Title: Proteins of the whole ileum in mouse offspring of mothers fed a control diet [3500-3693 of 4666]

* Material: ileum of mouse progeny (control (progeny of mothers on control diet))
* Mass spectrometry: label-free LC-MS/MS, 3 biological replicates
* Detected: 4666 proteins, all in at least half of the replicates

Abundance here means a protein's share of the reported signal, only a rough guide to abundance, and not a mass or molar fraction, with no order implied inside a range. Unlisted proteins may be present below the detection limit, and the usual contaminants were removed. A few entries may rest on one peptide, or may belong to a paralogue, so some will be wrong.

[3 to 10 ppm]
Acox2 (Peroxisomal acyl-coenzyme A oxidase 2); Alkbh5 (RNA demethylase ALKBH5); Ankrd17 (Ankyrin repeat domain-containing protein 17); Ankrd28 (Serine/threonine-protein phosphatase 6 regulatory ankyrin repeat subunit A); Apcs (Serum amyloid P-component); Apoc1 (Apolipoprotein C-I); Arg1 (Arginase-1); Arl2 (ADP-ribosylation factor-like protein 2); Asrgl1 (Isoaspartyl peptidase/L-asparaginase); Atg5 (Autophagy protein 5); Atp8a1 (Phospholipid-transporting ATPase IA); Bag5 (BAG family molecular chaperone regulator 5); Baz1b (Tyrosine-protein kinase BAZ1B); Bcas1 (Breast carcinoma-amplified sequence 1 homolog); Brat1 (Integrator complex assembly factor BRAT1); Bspry (B box and SPRY domain-containing protein); Cab39l (Calcium-binding protein 39-like); Cbl (E3 ubiquitin-protein ligase CBL).
Ccdc90b (Coiled-coil domain-containing protein 90B, mitochondrial); Cd48 (CD48 antigen); Cdh13 (Cadherin-13); Cdk13 (Cyclin-dependent kinase 13); Cdkn2aip (CDKN2A-interacting protein); Cep63 (Centrosomal protein of 63 kDa); Chd8 (Chromodomain-helicase-DNA-binding protein 8); Chia (Acidic mammalian chitinase); Chka (Choline kinase alpha); Chmp7 (Charged multivesicular body protein 7); Chp2 (Calcineurin B homologous protein 2); Ciao1 (Probable cytosolic iron-sulfur protein assembly protein CIAO1); Ciao3 (Cytosolic iron-sulfur assembly component 3); Clca3a1 (Calcium-activated chloride channel regulator 3A-1); Clec2h (C-type lectin domain family 2 member H); Cndp1 (Beta-Ala-His dipeptidase); Coa3 (Cytochrome c oxidase assembly factor 3 homolog, mitochondrial); Cobll1 (Cordon-bleu protein-like 1).
Cog3 (Conserved oligomeric Golgi complex subunit 3); Cox15 (Heme A synthase COX15); Cpd (Carboxypeptidase D); Cpped1 (Serine/threonine-protein phosphatase CPPED1); Cwf19l1 (CWF19-like protein 1); Cyfip2 (Cytoplasmic FMR1-interacting protein 2); Dcaf11 (DDB1- and CUL4-associated factor 11); Dcaf8 (DDB1- and CUL4-associated factor 8); Dennd2d (DENN domain-containing protein 2D); Dhrsx (Polyprenol dehydrogenase); Dmbt1 (Scavenger receptor cysteine-rich domain-containing protein DMBT1); Dtymk (Thymidylate kinase); Ecsit (Evolutionarily conserved signaling intermediate in Toll pathway, mitochondrial); Eed (Polycomb protein EED); Eef2k (Eukaryotic elongation factor 2 kinase); Efemp1 (EGF-containing fibulin-like extracellular matrix protein 1); Eif2b2 (Translation initiation factor eIF2B subunit beta); Eif2d (Eukaryotic translation initiation factor 2D).
Eif4g3 (Eukaryotic translation initiation factor 4 gamma 3); Eipr1 (EARP and GARP complex-interacting protein 1); Elovl7 (Very long chain fatty acid elongase 7); Emd (Emerin); Epb41 (Protein 4.1); Exosc6 (Exosome complex component MTR3); Exosc9 (Exosome complex component RRP45); Fadd (FAS-associated death domain protein); Fam241b (Protein FAM241B); Fgd4 (FYVE, RhoGEF and PH domain-containing protein 4); Flot2 (Flotillin-2); Frk (Tyrosine-protein kinase FRK); Frmd8 (FERM domain-containing protein 8); Fsd1l (FSD1-like protein); Fth1 (Ferritin heavy chain); Gaa (Lysosomal alpha-glucosidase); Galt (Galactose-1-phosphate uridylyltransferase); Gcg (Pro-glucagon).
Gcnt3 (Beta-1,3-galactosyl-O-glycosyl-glycoprotein beta-1,6-N-acetylglucosaminyltransferase 3); Gde1 (Glycerophosphodiester phosphodiesterase 1); Glrx5 (Glutaredoxin-related protein 5, mitochondrial); Gtf2b (Transcription initiation factor IIB); Guca2b (Guanylate cyclase activator 2B); Gyg1 (Glycogenin-1); Heatr5a (HEAT repeat-containing protein 5A); Helz2 (3'-5' exoribonuclease HELZ2); Higd1a (HIG1 domain family member 1A, mitochondrial); Hspa12b (Heat shock 70 kDa protein 12B); Iigp1 (Interferon-inducible GTPase 1); Ints4 (Integrator complex subunit 4); Ints8 (Integrator complex subunit 8); Ipmk (Inositol polyphosphate multikinase); Keap1 (Kelch-like ECH-associated protein 1); Ksr1 (Kinase suppressor of Ras 1); Kynu (Kynureninase); Lama5 (Laminin subunit alpha-5).
Lamtor1 (Ragulator complex protein LAMTOR1); Letmd1 (LETM1 domain-containing protein 1); Lrch1 (Leucine-rich repeat and calponin homology domain-containing protein 1); Lrch3 (DISP complex protein LRCH3); Lrrc19 (Leucine-rich repeat-containing protein 19); Lyve1 (Lymphatic vessel endothelial hyaluronic acid receptor 1); Mad2l1 (Mitotic spindle assembly checkpoint protein MAD2A); Map1lc3b (Microtubule-associated protein 1 light chain 3 beta); Mgat1 (Alpha-1,3-mannosyl-glycoprotein 2-beta-N-acetylglucosaminyltransferase); Mgat4a (Alpha-1,3-mannosyl-glycoprotein 4-beta-N-acetylglucosaminyltransferase A); Mia3 (Transport and Golgi organization protein 1 homolog); Micos13 (MICOS complex subunit MIC13); Mlkl (Mixed lineage kinase domain-like protein); Mrpl20 (Large ribosomal subunit protein bL20m); Mrpl38 (Large ribosomal subunit protein mL38); Mrpl49 (Large ribosomal subunit protein mL49); Mrpl58 (Large ribosomal subunit protein mL62); Msmo1 (Methylsterol monooxygenase 1).
Myo1b (Unconventional myosin-Ib); Myo1f (Unconventional myosin-If); Mzb1 (Marginal zone B- and B1-cell-specific protein); Naa35 (N-alpha-acetyltransferase 35, NatC auxiliary subunit); Nags (N-acetylglutamate synthase, mitochondrial); Napsa (Napsin-A); Nat8f5 (Probable N-acetyltransferase family 8 member 5); Ncf2 (Neutrophil cytosol factor 2); Ndufv3 (NADH dehydrogenase [ubiquinone] flavoprotein 3, mitochondrial); Ngef (Ephexin-1); Nisch (Nischarin); Nol9 (Polynucleotide 5'-hydroxyl-kinase NOL9); Nras (GTPase NRas); Nt5dc1 (5'-nucleotidase domain-containing protein 1); Ntmt1 (N-terminal Xaa-Pro-Lys N-methyltransferase 1); Nudcd3 (NudC domain-containing protein 3); Ogfod1 (Prolyl 3-hydroxylase OGFOD1); Ogfod3 (2-oxoglutarate and iron-dependent oxygenase domain-containing protein 3).
Orm1 (Alpha-1-acid glycoprotein 1); Osbpl8 (Oxysterol-binding protein-related protein 8); Pals2 (Protein PALS2); Pbrm1 (Protein polybromo-1); Pcm1 (Pericentriolar material 1 protein); Pcsk1 (Neuroendocrine convertase 1); Pdk1 ([Pyruvate dehydrogenase (acetyl-transferring)] kinase isozyme 1, mitochondrial); Pdpk1 (3-phosphoinositide-dependent protein kinase 1); Pex19 (Peroxisomal biogenesis factor 19); Pmvk (Phosphomevalonate kinase); Ppig (Peptidyl-prolyl cis-trans isomerase G); Ppp1r10 (Serine/threonine-protein phosphatase 1 regulatory subunit 10); Ppp2r5e (Serine/threonine-protein phosphatase 2A 56 kDa regulatory subunit epsilon isoform); Prkg2 (cGMP-dependent protein kinase 2); Ptprh (Receptor-type tyrosine-protein phosphatase H); Ralgapa2 (Ral GTPase-activating protein subunit alpha-2); Rcor1 (REST corepressor 1); Rfc3 (Replication factor C subunit 3).
Rnf14 (E3 ubiquitin-protein ligase RNF14); Rufy1 (RUN and FYVE domain-containing protein 1); Rxra (Retinoic acid receptor RXR-alpha); Scamp4 (Secretory carrier-associated membrane protein 4); Scgn (Secretagogin); Sh2d4a (SH2 domain-containing protein 4A); Siglec1 (Sialoadhesin); Slc35g1 (Solute carrier family 35 member G1); Slc36a1 (Proton-coupled amino acid transporter 1); Slc66a3 (Solute carrier family 66 member 3); Slco2a1 (Solute carrier organic anion transporter family member 2A1); Smad1 (Mothers against decapentaplegic homolog 1); Smchd1 (Structural maintenance of chromosomes flexible hinge domain-containing protein 1); Snrpc (U1 small nuclear ribonucleoprotein C); Spta1 (Spectrin alpha chain, erythrocytic 1); Sqle (Squalene monooxygenase); Srrm2 (Serine/arginine repetitive matrix protein 2); Srsf10 (Serine/arginine-rich splicing factor 10).
Stambp (STAM-binding protein); Tango2 (Transport and Golgi organization 2 homolog); Tbc1d17 (TBC1 domain family member 17); Tcaf2 (TRPM8 channel-associated factor 2); Tex264 (Testis-expressed protein 264 homolog); Timm22 (Mitochondrial import inner membrane translocase subunit Tim22); Tmem186 (Transmembrane protein 186); Tmem258 (Dolichyl-diphosphooligosaccharide--protein glycosyltransferase subunit TMEM258); Tmprss4 (Transmembrane protease serine 4); Tnfrsf21 (Tumor necrosis factor receptor superfamily member 21); Tnrc6b (Trinucleotide repeat-containing gene 6B protein); Tom1l2 (TOM1-like protein 2); Trappc12 (Trafficking protein particle complex subunit 12); Trappc13 (Trafficking protein particle complex subunit 13); Trappc9 (Trafficking protein particle complex subunit 9); Trim16 (Tripartite motif-containing protein 16); Ttc7a (Tetratricopeptide repeat protein 7A); Ubap2l (Ubiquitin-associated protein 2-like).
Ube4b (Ubiquitin conjugation factor E4 B); Ubp1 (Upstream-binding protein 1); Ubxn4 (UBX domain-containing protein 4); Ugt1a6 (UDP-glucuronosyltransferase 1A6); Uprt (Uracil phosphoribosyltransferase homolog); Usp12 (Ubiquitin carboxyl-terminal hydrolase 12); Vamp7 (Vesicle-associated membrane protein 7); Vps52 (Vacuolar protein sorting-associated protein 52 homolog); Was (Actin nucleation-promoting factor WAS); Wdr4 (tRNA (guanine-N(7)-)-methyltransferase non-catalytic subunit WDR4); Wdr48 (WD repeat-containing protein 48); Xrcc6 (X-ray repair cross-complementing protein 6); Yif1b (Protein YIF1B); Yipf1 (Protein YIPF1).